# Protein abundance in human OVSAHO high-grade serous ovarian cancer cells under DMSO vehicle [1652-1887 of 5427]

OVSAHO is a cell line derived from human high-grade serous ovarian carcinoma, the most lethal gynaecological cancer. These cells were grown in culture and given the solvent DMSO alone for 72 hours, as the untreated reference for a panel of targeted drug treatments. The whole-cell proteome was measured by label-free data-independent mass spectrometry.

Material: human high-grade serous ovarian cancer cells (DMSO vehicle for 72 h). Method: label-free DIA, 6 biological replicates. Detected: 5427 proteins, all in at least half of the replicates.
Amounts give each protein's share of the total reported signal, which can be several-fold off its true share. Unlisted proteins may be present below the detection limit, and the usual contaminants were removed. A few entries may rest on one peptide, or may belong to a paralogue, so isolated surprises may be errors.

FHL2 (Four and a half LIM domains protein 2): 56 ppm; RBM17 (Splicing factor 45): 56 ppm; PES1 (Pescadillo homolog): 56 ppm; NAA50 (N-alpha-acetyltransferase 50): 55 ppm; SCAMP3 (Secretory carrier-associated membrane protein 3): 55 ppm; RSF1 (Remodeling and spacing factor 1): 55 ppm; POLR2L (DNA-directed RNA polymerases I, II, and III subunit RPABC5): 55 ppm; FHL1 (Four and a half LIM domains protein 1): 55 ppm; ALDH9A1 (4-trimethylaminobutyraldehyde dehydrogenase): 55 ppm; MAP1S (Microtubule-associated protein 1S): 55 ppm; VPS29 (Vacuolar protein sorting-associated protein 29): 55 ppm; TMEM30A (Cell cycle control protein 50A): 55 ppm; PSPC1 (Paraspeckle component 1): 55 ppm; CHRAC1 (Chromatin accessibility complex protein 1): 55 ppm; ZNF593 (Zinc finger protein 593): 55 ppm; SHTN1 (Shootin-1): 55 ppm; GOLM2 (Protein GOLM2): 55 ppm; FSCN1 (Fascin): 55 ppm; RALB (Ras-related protein Ral-B): 55 ppm; TPX2 (Targeting protein for Xklp2): 55 ppm; LARP4B (La-related protein 4B): 55 ppm; FAM3C (Protein FAM3C): 55 ppm; SLC38A2 (Sodium-coupled neutral amino acid symporter 2): 55 ppm; SON (Protein SON): 55 ppm; ZNF148 (Zinc finger protein 148): 55 ppm; CNOT2 (CCR4-NOT transcription complex subunit 2): 55 ppm; FLOT1 (Flotillin-1): 55 ppm; P3H1 (Prolyl 3-hydroxylase 1): 55 ppm; SCRN1 (Secernin-1): 54 ppm; PCLAF (PCNA-associated factor): 54 ppm.
CDK5 (Cyclin-dependent kinase 5): 54 ppm; ERO1A (ERO1-like protein alpha): 54 ppm; WDR43 (WD repeat-containing protein 43): 54 ppm; SMU1 (WD40 repeat-containing protein SMU1): 54 ppm; MYDGF (Myeloid-derived growth factor): 54 ppm; QTRT1 (Queuine tRNA-ribosyltransferase catalytic subunit 1): 54 ppm; NDUFB3 (NADH dehydrogenase [ubiquinone] 1 beta subcomplex subunit 3): 54 ppm; NDUFA10 (NADH dehydrogenase [ubiquinone] 1 alpha subcomplex subunit 10, mitochondrial): 54 ppm; NAPG (Gamma-soluble NSF attachment protein): 54 ppm; ALDH1B1 (Aldehyde dehydrogenase X, mitochondrial): 54 ppm; PRPSAP1 (Phosphoribosyl pyrophosphate synthase-associated protein 1): 54 ppm; GPS1 (COP9 signalosome complex subunit 1): 54 ppm; TST (Thiosulfate sulfurtransferase): 54 ppm; FAM98B (Protein FAM98B): 54 ppm; SH3GLB1 (Endophilin-B1): 54 ppm; UBE2E2 (Ubiquitin-conjugating enzyme E2 E2): 54 ppm; DDB1 (DNA damage-binding protein 1): 54 ppm; RPAP3 (RNA polymerase II-associated protein 3): 54 ppm; ATXN10 (Ataxin-10): 54 ppm; NHERF2 (Na(+)/H(+) exchange regulatory cofactor NHE-RF2): 54 ppm; NDUFS1 (NADH-ubiquinone oxidoreductase 75 kDa subunit, mitochondrial): 54 ppm; PGP (Glycerol-3-phosphate phosphatase): 53 ppm; KIFBP (KIF-binding protein): 53 ppm; DYNC1LI2 (Cytoplasmic dynein 1 light intermediate chain 2): 53 ppm; PSMD11 (26S proteasome non-ATPase regulatory subunit 11): 53 ppm; ZNF622 (Cytoplasmic 60S subunit biogenesis factor ZNF622): 53 ppm; AP2A1 (AP-2 complex subunit alpha-1): 53 ppm; OGDH (2-oxoglutarate dehydrogenase complex component E1): 53 ppm; BROX (BRO1 domain-containing protein BROX): 53 ppm; ESD (S-formylglutathione hydrolase): 53 ppm.
ARL8A (ADP-ribosylation factor-like protein 8A): 53 ppm; SRP54 (Signal recognition particle subunit SRP54): 53 ppm; NUP93 (Nuclear pore complex protein Nup93): 53 ppm; TRIP6 (Thyroid receptor-interacting protein 6): 53 ppm; NPC1 (NPC intracellular cholesterol transporter 1): 53 ppm; PACSIN2 (Protein kinase C and casein kinase substrate in neurons protein 2): 53 ppm; GHITM (Growth hormone-inducible transmembrane protein): 53 ppm; AAK1 (AP2-associated protein kinase 1): 53 ppm; PSMD9 (26S proteasome non-ATPase regulatory subunit 9): 53 ppm; MRPS5 (Small ribosomal subunit protein uS5m): 53 ppm; UBE2A (Ubiquitin-conjugating enzyme E2 A): 53 ppm; ABRAXAS2 (BRISC complex subunit Abraxas 2): 53 ppm; MIDEAS (Mitotic deacetylase-associated SANT domain protein): 53 ppm; WDR33 (pre-mRNA 3' end processing protein WDR33): 53 ppm; TSSC4 (U5 small nuclear ribonucleoprotein TSSC4): 52 ppm; DUT (Deoxyuridine 5'-triphosphate nucleotidohydrolase, mitochondrial): 52 ppm; UPF2 (Regulator of nonsense transcripts 2): 52 ppm; RPRD1B (Regulation of nuclear pre-mRNA domain-containing protein 1B): 52 ppm; SLC25A12 (Electrogenic aspartate/glutamate antiporter SLC25A12, mitochondrial): 52 ppm; LRRK1 (Leucine-rich repeat serine/threonine-protein kinase 1): 52 ppm; CYC1 (Cytochrome c1, heme protein, mitochondrial): 52 ppm; MRPS18A (Large ribosomal subunit protein mL66): 52 ppm; PACSIN3 (Protein kinase C and casein kinase substrate in neurons protein 3): 52 ppm; PON2 (Serum paraoxonase/arylesterase 2): 52 ppm; XPNPEP1 (Xaa-Pro aminopeptidase 1): 52 ppm; GNAI3 (Guanine nucleotide-binding protein G(i) subunit alpha-3): 52 ppm; DHFR (Dihydrofolate reductase): 52 ppm; PDCD11 (Protein RRP5 homolog): 52 ppm; PHF20L1 (PHD finger protein 20-like protein 1): 52 ppm; DFFA (DNA fragmentation factor subunit alpha): 52 ppm.
SCYL1 (N-terminal kinase-like protein): 52 ppm; CEBPB (CCAAT/enhancer-binding protein beta): 52 ppm; PSMF1 (Proteasome inhibitor PI31 subunit): 52 ppm; MSH2 (DNA mismatch repair protein Msh2): 52 ppm; EPHX1 (Epoxide hydrolase 1): 52 ppm; HAT1 (Histone acetyltransferase type B catalytic subunit): 52 ppm; MLEC (Malectin): 52 ppm; MTREX (Exosome RNA helicase MTR4): 52 ppm; GTF3C2 (General transcription factor 3C polypeptide 2): 52 ppm; CNP (2',3'-cyclic-nucleotide 3'-phosphodiesterase): 51 ppm; GLB1 (Beta-galactosidase): 51 ppm; PMPCB (Mitochondrial-processing peptidase subunit beta): 51 ppm; AAAS (Aladin): 51 ppm; AP3D1 (AP-3 complex subunit delta-1): 51 ppm; BDH1 (D-beta-hydroxybutyrate dehydrogenase, mitochondrial): 51 ppm; CCDC47 (PAT complex subunit CCDC47): 51 ppm; MAP2K2 (Dual specificity mitogen-activated protein kinase kinase 2): 51 ppm; SART1 (U4/U6.U5 tri-snRNP-associated protein 1): 51 ppm; PSMB5 (Proteasome subunit beta type-5): 51 ppm; ATAD1 (Outer mitochondrial transmembrane helix translocase): 51 ppm; TBC1D15 (TBC1 domain family member 15): 51 ppm; TUBB6 (Tubulin beta-6 chain): 51 ppm; CASP9 (Caspase-9): 51 ppm; POLR2I (DNA-directed RNA polymerase II subunit RPB9): 51 ppm; AGK (Acylglycerol kinase, mitochondrial): 51 ppm; PRPS1 (Ribose-phosphate pyrophosphokinase 1): 51 ppm; USP9X (Ubiquitin carboxyl-terminal hydrolase 9X): 51 ppm; RAB2A (Ras-related protein Rab-2A): 51 ppm; CRK (Adapter molecule crk): 51 ppm; MYO5B (Unconventional myosin-Vb): 51 ppm.
CTSC (Dipeptidyl peptidase 1): 51 ppm; POLR2D (DNA-directed RNA polymerase II subunit RPB4): 51 ppm; DIDO1 (Death-inducer obliterator 1): 51 ppm; MCM7 (DNA replication licensing factor MCM7): 51 ppm; COG2 (Conserved oligomeric Golgi complex subunit 2): 51 ppm; OGA (Protein O-GlcNAcase): 51 ppm; MCM6 (DNA replication licensing factor MCM6): 51 ppm; MRI1 (Methylthioribose-1-phosphate isomerase): 51 ppm; SLC2A1 (Solute carrier family 2, facilitated glucose transporter member 1): 51 ppm; ABCF2 (ATP-binding cassette sub-family F member 2): 51 ppm; SORD (Sorbitol dehydrogenase): 51 ppm; GCC1 (GRIP and coiled-coil domain-containing protein 1): 50 ppm; SCARB2 (Lysosome membrane protein 2): 50 ppm; KRI1 (Protein KRI1 homolog): 50 ppm; LBH (Protein LBH): 50 ppm; BCAS2 (Pre-mRNA-splicing factor SPF27): 50 ppm; RTN3 (Reticulon-3): 50 ppm; CHCHD1 (Small ribosomal subunit protein mS37): 50 ppm; ABLIM1 (Actin-binding LIM protein 1): 50 ppm; DPM3 (Dolichol-phosphate mannosyltransferase subunit 3): 50 ppm; SPC24 (Kinetochore protein Spc24): 50 ppm; DLAT (Dihydrolipoyllysine-residue acetyltransferase component of pyruvate dehydrogenase complex, mitochondrial): 50 ppm; ENAH (Protein enabled homolog): 50 ppm; HMGN5 (High mobility group nucleosome-binding domain-containing protein 5): 50 ppm; RRM1 (Ribonucleoside-diphosphate reductase large subunit): 50 ppm; RRP9 (U3 small nucleolar RNA-interacting protein 2): 50 ppm; SMS (Spermine synthase): 50 ppm; SNX5 (Sorting nexin-5): 50 ppm; KRR1 (KRR1 small subunit processome component homolog): 50 ppm; TOMM70 (Mitochondrial import receptor subunit TOM70): 50 ppm.
RNPEP (Aminopeptidase B): 50 ppm; PSMD8 (26S proteasome non-ATPase regulatory subunit 8): 50 ppm; UBE2Z (Ubiquitin-conjugating enzyme E2 Z): 50 ppm; CWF19L1 (CWF19-like protein 1): 50 ppm; ARL6IP4 (ADP-ribosylation factor-like protein 6-interacting protein 4): 50 ppm; CRTAP (Cartilage-associated protein): 50 ppm; AHNAK2 (Protein AHNAK2): 50 ppm; SDF4 (45 kDa calcium-binding protein): 50 ppm; AK6 (Adenylate kinase isoenzyme 6): 50 ppm; MTX1 (Metaxin-1): 50 ppm; PDS5A (Sister chromatid cohesion protein PDS5 homolog A): 50 ppm; NDRG1 (Protein NDRG1): 49 ppm; FLII (Protein flightless-1 homolog): 49 ppm; EIF1 (Eukaryotic translation initiation factor 1): 49 ppm; BNIP1 (Vesicle transport protein SEC20): 49 ppm; GRN (Progranulin): 49 ppm; RNMT (mRNA cap guanine-N(7) methyltransferase): 49 ppm; SEPTIN11 (Septin-11): 49 ppm; AP1M1 (AP-1 complex subunit mu-1): 49 ppm; QDPR (Dihydropteridine reductase): 49 ppm; SUCLG1 (Succinate--CoA ligase [ADP/GDP-forming] subunit alpha, mitochondrial): 49 ppm; RALA (Ras-related protein Ral-A): 49 ppm; GGCT (Gamma-glutamylcyclotransferase): 49 ppm; CSTF3 (Cleavage stimulation factor subunit 3): 49 ppm; BRIX1 (Ribosome biogenesis protein BRX1 homolog): 49 ppm; EIF2AK2 (Interferon-induced, double-stranded RNA-activated protein kinase): 49 ppm; NDUFC2 (NADH dehydrogenase [ubiquinone] 1 subunit C2): 49 ppm; SREK1 (Splicing regulatory glutamine/lysine-rich protein 1): 49 ppm; SLC7A5 (Large neutral amino acids transporter small subunit 1): 49 ppm; TM9SF2 (Transmembrane 9 superfamily member 2): 49 ppm.
TMUB1 (Transmembrane and ubiquitin-like domain-containing protein 1): 49 ppm; MRPL40 (Large ribosomal subunit protein mL40): 49 ppm; BAG2 (BAG family molecular chaperone regulator 2): 49 ppm; SELENOH (Selenoprotein H): 49 ppm; SNX3 (Sorting nexin-3): 49 ppm; FAM120A (Constitutive coactivator of PPAR-gamma-like protein 1): 48 ppm; PPIE (Peptidyl-prolyl cis-trans isomerase E): 48 ppm; SEC23IP (SEC23-interacting protein): 48 ppm; PPP2R5D (Serine/threonine-protein phosphatase 2A 56 kDa regulatory subunit delta isoform): 48 ppm; FAHD2A (Oxaloacetate tautomerase FAHD2A, mitochondrial): 48 ppm; EIF3M (Eukaryotic translation initiation factor 3 subunit M): 48 ppm; NUP214 (Nuclear pore complex protein Nup214): 48 ppm; TBL2 (Transducin beta-like protein 2): 48 ppm; ZC3H15 (Zinc finger CCCH domain-containing protein 15): 48 ppm; CYFIP1 (Cytoplasmic FMR1-interacting protein 1): 48 ppm; DHCR7 (7-dehydrocholesterol reductase): 48 ppm; WASL (Actin nucleation-promoting factor WASL): 48 ppm; SLK (STE20-like serine/threonine-protein kinase): 48 ppm; DLGAP4 (Disks large-associated protein 4): 48 ppm; CLPB (Mitochondrial disaggregase): 48 ppm; RTF1 (RNA polymerase-associated protein RTF1 homolog): 48 ppm; CLU (Clusterin): 48 ppm; CCS (Copper chaperone for superoxide dismutase): 48 ppm; CPT1A (Carnitine O-palmitoyltransferase 1, liver isoform): 48 ppm; PPDPF (Pancreatic progenitor cell differentiation and proliferation factor): 47 ppm; MMUT (Methylmalonyl-CoA mutase, mitochondrial): 47 ppm; NAPA (Alpha-soluble NSF attachment protein): 47 ppm; DIABLO (Diablo IAP-binding mitochondrial protein): 47 ppm; RELA (Transcription factor p65): 47 ppm; TRAPPC3 (Trafficking protein particle complex subunit 3): 47 ppm.
RTCA (RNA 3'-terminal phosphate cyclase): 47 ppm; XRCC1 (DNA repair protein XRCC1): 47 ppm; UGGT1 (UDP-glucose:glycoprotein glucosyltransferase 1): 47 ppm; AFDN (Afadin): 47 ppm; LGALS3 (Galectin-3): 47 ppm; GCLM (Glutamate--cysteine ligase regulatory subunit): 47 ppm; RSU1 (Ras suppressor protein 1): 47 ppm; BAK1 (Bcl-2 homologous antagonist/killer): 47 ppm; RAB3GAP1 (Rab3 GTPase-activating protein catalytic subunit): 47 ppm; AP2S1 (AP-2 complex subunit sigma): 47 ppm; MLF2 (Myeloid leukemia factor 2): 47 ppm; CDC42EP4 (Cdc42 effector protein 4): 47 ppm; COL9A2 (Collagen alpha-2(IX) chain): 47 ppm; IGF2R (Cation-independent mannose-6-phosphate receptor): 47 ppm; PI4K2A (Phosphatidylinositol 4-kinase type 2-alpha): 47 ppm; ACAD9 (Complex I assembly factor ACAD9, mitochondrial): 47 ppm; AP2M1 (AP-2 complex subunit mu): 47 ppm; MBNL1 (Muscleblind-like protein 1): 47 ppm; ACAT2 (Acetyl-CoA acetyltransferase, cytosolic): 47 ppm; MCM3 (DNA replication licensing factor MCM3): 47 ppm; PLPBP (Pyridoxal phosphate homeostasis protein): 47 ppm; RING1 (E3 ubiquitin-protein ligase RING1): 47 ppm; IWS1 (Protein IWS1 homolog): 47 ppm; CAPN2 (Calpain-2 catalytic subunit): 46 ppm; POLDIP3 (Polymerase delta-interacting protein 3): 46 ppm; KIFC1 (Kinesin-like protein KIFC1): 46 ppm.